Title: NP_001157328.1 (glyceraldehyde-3-phosphate dehydrogenase) in Equus caballus

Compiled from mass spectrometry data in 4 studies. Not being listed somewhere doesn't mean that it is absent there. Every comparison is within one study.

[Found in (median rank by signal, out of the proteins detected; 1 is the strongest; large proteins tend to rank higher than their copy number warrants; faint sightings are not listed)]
- conceptus	no. 11 of 730 (1 study)
- gluteal muscle	no. 15 of 310 (1 study)

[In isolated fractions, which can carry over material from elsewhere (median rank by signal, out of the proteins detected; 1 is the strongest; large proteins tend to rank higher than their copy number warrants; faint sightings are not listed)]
- uterine fluid, extracellular vesicles	no. 16 of 520 (2 studies, 12 to 20)